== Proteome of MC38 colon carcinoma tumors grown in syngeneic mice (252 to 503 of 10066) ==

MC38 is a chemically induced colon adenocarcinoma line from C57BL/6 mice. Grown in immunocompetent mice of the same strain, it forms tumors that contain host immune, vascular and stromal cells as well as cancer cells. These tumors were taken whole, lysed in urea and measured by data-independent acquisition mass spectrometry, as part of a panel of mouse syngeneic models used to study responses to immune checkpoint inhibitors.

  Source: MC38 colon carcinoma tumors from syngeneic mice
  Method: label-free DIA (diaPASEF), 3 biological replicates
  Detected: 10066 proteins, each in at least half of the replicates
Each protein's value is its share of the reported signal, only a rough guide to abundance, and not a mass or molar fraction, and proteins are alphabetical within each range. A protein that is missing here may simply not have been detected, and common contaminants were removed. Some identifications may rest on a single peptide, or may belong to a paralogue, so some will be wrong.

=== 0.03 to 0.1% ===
gene_name,description
Aars1,"Alanine--tRNA ligase, cytoplasmic"
Acaa1b,"3-ketoacyl-CoA thiolase B, peroxisomal"
Acadl,"Long-chain specific acyl-CoA dehydrogenase, mitochondrial"
Aco2,"Aconitate hydratase, mitochondrial"
Acot9,"Acyl-coenzyme A thioesterase 9, mitochondrial"
Actn4,Alpha-actinin-4
Actr2,Actin-related protein 2
Ak2,"Adenylate kinase 2, mitochondrial"
Akr1b1,Aldo-keto reductase family 1 member B1
Aldh18a1,Delta-1-pyrroline-5-carboxylate synthase
Alyref,THO complex subunit 4
Anp32a,Acidic leucine-rich nuclear phosphoprotein 32 family member A
Apoa1,Apolipoprotein A-I
Arpc2,Actin-related protein 2/3 complex subunit 2
Asns,Asparagine synthetase [glutamine-hydrolyzing]
Atic,Bifunctional purine biosynthesis protein ATIC
Atp1a1,Sodium/potassium-transporting ATPase subunit alpha-1
Atp1a2,Sodium/potassium-transporting ATPase subunit alpha-2
Atp2a1,Sarcoplasmic/endoplasmic reticulum calcium ATPase 1
Atp2a2,Sarcoplasmic/endoplasmic reticulum calcium ATPase 2
Atp5f1e,"ATP synthase F(1) complex subunit epsilon, mitochondrial"
Atp5mf,"ATP synthase F(0) complex subunit f, mitochondrial"
Atp5mg,"ATP synthase F(0) complex subunit g, mitochondrial"
Atp5pb,"ATP synthase peripheral stalk subunit b, mitochondrial"
Atp6v0d1,V-type proton ATPase subunit d 1
Banf1,Barrier-to-autointegration factor
Bcap31,B-cell receptor-associated protein 31
Bsg,Basigin
C1qbp,"Complement component 1 Q subcomponent-binding protein, mitochondrial"
Calm1/Calm2/Calm3,Calmodulin-1
Cap1,Adenylyl cyclase-associated protein 1
Capg,Macrophage-capping protein
Capza2,F-actin-capping protein subunit alpha-2
Capzb,F-actin-capping protein subunit beta
Cavin1,Caveolae-associated protein 1
Cct2,T-complex protein 1 subunit beta
Cct4,T-complex protein 1 subunit delta
Cct5,T-complex protein 1 subunit epsilon
Cct6a,T-complex protein 1 subunit zeta
Cep104,Centrosomal protein of 104 kDa
Ckap4,Cytoskeleton-associated protein 4
Clic1,Chloride intracellular channel protein 1
Col6a2,Collagen alpha-2(VI) chain
Colgalt1,Procollagen galactosyltransferase 1
Copb1,Coatomer subunit beta
Cox5b,"Cytochrome c oxidase subunit 5B, mitochondrial"
Cox6b1,Cytochrome c oxidase subunit 6B1
Cpne8,Copine-8
Crmp1,Dihydropyrimidinase-related protein 1
Ctsb,Cathepsin B
Ctss,Cathepsin S
Cyb5b,Cytochrome b5 type B
Cyb5r3,NADH-cytochrome b5 reductase 3
Cyc1,"Cytochrome c1, heme protein, mitochondrial"
Cycs,"Cytochrome c, somatic"
Ddx3x,ATP-dependent RNA helicase DDX3X
Dhx9,ATP-dependent RNA helicase A
Dlat,"Dihydrolipoyllysine-residue acetyltransferase component of pyruvate dehydrogenase complex, mitochondrial"
Dld,"Dihydrolipoyl dehydrogenase, mitochondrial"
Dnai7,Dynein axonemal intermediate chain 7
Dnaja2,DnaJ homolog subfamily A member 2
Dpysl2,Dihydropyrimidinase-related protein 2
Dync1h1,Cytoplasmic dynein 1 heavy chain 1
Echs1,"Enoyl-CoA hydratase, mitochondrial"
Eef1b,Elongation factor 1-beta
Eif1a,Eukaryotic translation initiation factor 1A
Eif3c,Eukaryotic translation initiation factor 3 subunit C
Eif5a,Eukaryotic translation initiation factor 5A-1
Elavl2,ELAV-like protein 2
Elob,Elongin-B
Epb41l2,Band 4.1-like protein 2
Eral1,"GTPase Era, mitochondrial"
Ero1a,ERO1-like protein alpha
Erp29,Endoplasmic reticulum resident protein 29
Etf1,Eukaryotic peptide chain release factor subunit 1
Etfa,"Electron transfer flavoprotein subunit alpha, mitochondrial"
Etfb,Electron transfer flavoprotein subunit beta
Fcgr2,Low affinity immunoglobulin gamma Fc region receptor II
Fkbp2,Peptidyl-prolyl cis-trans isomerase FKBP2
Fkbp4,Peptidyl-prolyl cis-trans isomerase FKBP4
Flnb,Filamin-B
Fscn1,Fascin
Fth1,Ferritin heavy chain
Fus,RNA-binding protein FUS
G6pdx,Glucose-6-phosphate 1-dehydrogenase X
Gars1,Glycine--tRNA ligase
Gdi2,Rab GDP dissociation inhibitor beta
Glud1,"Glutamate dehydrogenase 1, mitochondrial"
Gnb2,Guanine nucleotide-binding protein G(I)/G(S)/G(T) subunit beta-2
Gpx1,Glutathione peroxidase 1
Gstp1,Glutathione S-transferase P 1
H1-4,Histone H1.4
Hadhb,"Trifunctional enzyme subunit beta, mitochondrial"
Hm13,Signal peptide peptidase
Hnrnpa1,Heterogeneous nuclear ribonucleoprotein A1
Hnrnpf,Heterogeneous nuclear ribonucleoprotein F
Hsd17b12,Very-long-chain 3-oxoacyl-CoA reductase
Hspa4,Heat shock 70 kDa protein 4
Iars1,"Isoleucine--tRNA ligase, cytoplasmic"
Idh1,Isocitrate dehydrogenase [NADP] cytoplasmic
Idh2,"Isocitrate dehydrogenase [NADP], mitochondrial"
Idh3a,"Isocitrate dehydrogenase [NAD] subunit alpha, mitochondrial"
Ilf2,Interleukin enhancer-binding factor 2
Immt,MICOS complex subunit Mic60
Ipo7,Importin-7
Itgb1,Integrin beta-1
Khdrbs1,"KH domain-containing, RNA-binding, signal transduction-associated protein 1"
Khsrp,Far upstream element-binding protein 2
Kit,Mast/stem cell growth factor receptor Kit
Kpna2,Importin subunit alpha-1
Kpnb1,Importin subunit beta-1
Lamc1,Laminin subunit gamma-1
Lrpprc,"Leucine-rich PPR motif-containing protein, mitochondrial"
Maoa,Amine oxidase [flavin-containing] A
Map3k19,Mitogen-activated protein kinase kinase kinase 19
Mdh1,"Malate dehydrogenase, cytoplasmic"
Msn,Moesin
mt-Nd3,NADH-ubiquinone oxidoreductase chain 3
Myadm,Myeloid-associated differentiation marker
Myh10,Myosin-10
Myh11,Myosin-11
Myl6b,Myosin light chain 6B
Myof,Myoferlin
Nap1l4,Nucleosome assembly protein 1-like 4
Napa,Alpha-soluble NSF attachment protein
Ndufa13,NADH dehydrogenase [ubiquinone] 1 alpha subcomplex subunit 13
Ndufaf2,NADH dehydrogenase [ubiquinone] 1 alpha subcomplex assembly factor 2
Ndufs1,"NADH-ubiquinone oxidoreductase 75 kDa subunit, mitochondrial"
Ndufs2,"NADH dehydrogenase [ubiquinone] iron-sulfur protein 2, mitochondrial"
Ndufs3,"NADH dehydrogenase [ubiquinone] iron-sulfur protein 3, mitochondrial"
Ndufv2,"NADH dehydrogenase [ubiquinone] flavoprotein 2, mitochondrial"
Nemf,Ribosome quality control complex subunit NEMF
Nme1,Nucleoside diphosphate kinase A
Nono,Non-POU domain-containing octamer-binding protein
Nop56,Nucleolar protein 56
Nop58,Nucleolar protein 58
Npm1,Nucleophosmin
Nup85,Nuclear pore complex protein Nup85
Oat,"Ornithine aminotransferase, mitochondrial"
Ostc,Oligosaccharyltransferase complex subunit OSTC
P4ha1,Prolyl 4-hydroxylase subunit alpha-1
Pa2g4,Proliferation-associated protein 2G4
Pck2,"Phosphoenolpyruvate carboxykinase [GTP], mitochondrial"
Pcna,Proliferating cell nuclear antigen
Pdha1,"Pyruvate dehydrogenase E1 component subunit alpha, somatic form, mitochondrial"
Pdha2,"Pyruvate dehydrogenase E1 component subunit alpha, testis-specific form, mitochondrial"
Pdia4,Protein disulfide-isomerase A4
Pgd,"6-phosphogluconate dehydrogenase, decarboxylating"
Pgrmc1,Membrane-associated progesterone receptor component 1
Plp2,Proteolipid protein 2
Ppp1cc,Serine/threonine-protein phosphatase PP1-gamma catalytic subunit
Ppp2cb,Serine/threonine-protein phosphatase 2A catalytic subunit beta isoform
Prdx1,Peroxiredoxin-1
Prdx2,Peroxiredoxin-2
Prdx3,"Thioredoxin-dependent peroxide reductase, mitochondrial"
Prdx6,Peroxiredoxin-6
Prkcsh,Glucosidase 2 subunit beta
Prmt1,Protein arginine N-methyltransferase 1
Prph,Peripherin
Psat1,Phosphoserine aminotransferase
Psma6,Proteasome subunit alpha type-6
Psma7,Proteasome subunit alpha type-7
Psmd11,26S proteasome non-ATPase regulatory subunit 11
Psme1,Proteasome activator complex subunit 1
Ptges3,Prostaglandin E synthase 3
Rab11b,Ras-related protein Rab-11B
Rab18,Ras-related protein Rab-18
Rab2a,Ras-related protein Rab-2A
Rac1,Ras-related C3 botulinum toxin substrate 1
Rbbp4,Histone-binding protein RBBP4
Rbm3,RNA-binding protein 3
Rbm8a,RNA-binding protein 8A
Rbmxl1,"RNA binding motif protein, X-linked-like-1"
Rcc2,Protein RCC2
Rpl10a,Large ribosomal subunit protein uL1
Rpl24,Large ribosomal subunit protein eL24
Rpl29,Large ribosomal subunit protein eL29
Rpl35,Large ribosomal subunit protein uL29
Rpl35a,Large ribosomal subunit protein eL33
Rpl37a,Large ribosomal subunit protein eL43
Rplp1,Large ribosomal subunit protein P1
Rps11,Small ribosomal subunit protein uS17
Rps17,Small ribosomal subunit protein eS17
Rps20,Small ribosomal subunit protein uS10
Rtn3,Reticulon-3
Ruvbl1,RuvB-like 1
Ruvbl2,RuvB-like 2
Ryr1,Ryanodine receptor 1
Sacm1l,Phosphatidylinositol-3-phosphatase SAC1
Sars1,"Serine--tRNA ligase, cytoplasmic"
Sdha,"Succinate dehydrogenase [ubiquinone] flavoprotein subunit, mitochondrial"
Sdhb,"Succinate dehydrogenase [ubiquinone] iron-sulfur subunit, mitochondrial"
Sec11a,Signal peptidase complex catalytic subunit SEC11A
Sec61a1,Protein transport protein Sec61 subunit alpha isoform 1
Sec61b,Protein transport protein Sec61 subunit beta
Septin7,Septin-7
Serpina1b,Alpha-1-antitrypsin 1-2
Sf3b1,Splicing factor 3B subunit 1
Sf3b3,Splicing factor 3B subunit 3
Sfpq,"Splicing factor, proline- and glutamine-rich"
Sgpl1,Sphingosine-1-phosphate lyase 1
Sh3bgrl3,SH3 domain-binding glutamic acid-rich-like protein 3
Snd1,Staphylococcal nuclease domain-containing protein 1
Snrnp70,U1 small nuclear ribonucleoprotein 70 kDa
Snrpb,Small nuclear ribonucleoprotein-associated protein B
Snrpd2,Small nuclear ribonucleoprotein Sm D2
Snrpd3,Small nuclear ribonucleoprotein Sm D3
Sod1,Superoxide dismutase [Cu-Zn]
Sod2,"Superoxide dismutase [Mn], mitochondrial"
Spcs2,Signal peptidase complex subunit 2
Srm,Spermidine synthase
Srsf2,Serine/arginine-rich splicing factor 2
Srsf6,Serine/arginine-rich splicing factor 6
Ssb,Lupus La protein homolog
Stat1,Signal transducer and activator of transcription 1
Stoml2,"Stomatin-like protein 2, mitochondrial"
Stt3a,Dolichyl-diphosphooligosaccharide--protein glycosyltransferase subunit STT3A
Sub1,Activated RNA polymerase II transcriptional coactivator p15
Syncrip,Heterogeneous nuclear ribonucleoprotein Q
Tagln2,Transgelin-2
Taldo1,Transaldolase
Tardbp,TAR DNA-binding protein 43
Tars1,"Threonine--tRNA ligase 1, cytoplasmic"
Tecr,Very-long-chain enoyl-CoA reductase
Tent4b,Terminal nucleotidyltransferase 4B
Timm8a1,Mitochondrial import inner membrane translocase subunit Tim8 A
Tkt,Transketolase
Tln1,Talin-1
Tmem109,Voltage-gated monoatomic cation channel TMEM109
Tpm4,Tropomyosin alpha-4 chain
Tpt1,Translationally-controlled tumor protein
Trap1,"Heat shock protein 75 kDa, mitochondrial"
Tuba3a,Tubulin alpha-3 chain
Tubb5,Tubulin beta-5 chain
Tubb6,Tubulin beta-6 chain
Tufm,"Elongation factor Tu, mitochondrial"
U2af2,Splicing factor U2AF 65 kDa subunit
Uba1,Ubiquitin-like modifier-activating enzyme 1
Ube2n,Ubiquitin-conjugating enzyme E2 N
Ube2v1,Ubiquitin-conjugating enzyme E2 variant 1
Uggt1,UDP-glucose:glycoprotein glucosyltransferase 1
Uqcrfs1,"Cytochrome b-c1 complex subunit Rieske, mitochondrial"
Vapa,Vesicle-associated membrane protein-associated protein A
Vapb,Vesicle-associated membrane protein-associated protein B
Vars1,Valine--tRNA ligase
Vcl,Vinculin
Vps26a,Vacuolar protein sorting-associated protein 26A
Vps35,Vacuolar protein sorting-associated protein 35
Vwa5a,von Willebrand factor A domain-containing protein 5A
Wdr1,WD repeat-containing protein 1
Ybx1,Y-box-binding protein 1
Ywhah,14-3-3 protein eta